**Chronic gestational hypoxia and oxylipins in fetal sheep pulmonary arteries**

Pregnant ewes lived at a high-altitude station (3800 m) for more than 100 days, and pulmonary arteries from their fetuses were compared with those from fetuses of ewes kept near sea level. Chronic hypoxia before birth is linked to pulmonary hypertension in the newborn. Oxylipins were measured by targeted LC-MS/MS.

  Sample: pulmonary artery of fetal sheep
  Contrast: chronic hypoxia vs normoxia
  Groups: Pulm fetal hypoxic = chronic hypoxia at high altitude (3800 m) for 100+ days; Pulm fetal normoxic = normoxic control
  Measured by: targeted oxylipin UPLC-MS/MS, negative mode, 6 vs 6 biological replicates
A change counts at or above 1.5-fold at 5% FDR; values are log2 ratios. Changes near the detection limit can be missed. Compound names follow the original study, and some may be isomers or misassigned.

Of 64 compounds tested, 1 was higher and 5 lower in “Pulm fetal hypoxic” than in “Pulm fetal normoxic”.

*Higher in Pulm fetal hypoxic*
molecule,log2_fold_change
15-keto-PGE2,+2.4

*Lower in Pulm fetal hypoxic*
name,log2_fold_change
12-HEPE,-4.5
4-HDoHE,-4.3
15-HEPE,-3.4
5-HEPE,-3.2
PGE3,-2.6

Products of the omega-3 fatty acids EPA (12-, 15- and 5-HEPE, PGE3) and DHA (4-HDoHE) are lower after hypoxia. 15-keto-PGE2, formed when 15-hydroxyprostaglandin dehydrogenase inactivates PGE2, is higher. Omega-3 mediator levels depend on dietary supply, and the hypoxic ewes were housed at a different station, so diet may contribute alongside low oxygen.